A0A0D9SC15, Thioredoxin, Chlorocebus sabaeus

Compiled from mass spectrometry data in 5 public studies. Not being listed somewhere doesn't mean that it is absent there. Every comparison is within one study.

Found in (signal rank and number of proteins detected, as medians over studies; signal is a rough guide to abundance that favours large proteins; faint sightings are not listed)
COS-7 cells [no. 98 of 7900 (1 study)]
Vero E6 cells (Chlorocebus sabaeus with Severe acute respiratory syndrome coronavirus 2) [no. 440 of 4300 (4 studies, 13 to 1100)]
Vero E6 cells [no. 750 of 5100 (2 studies, 15 to 1500)]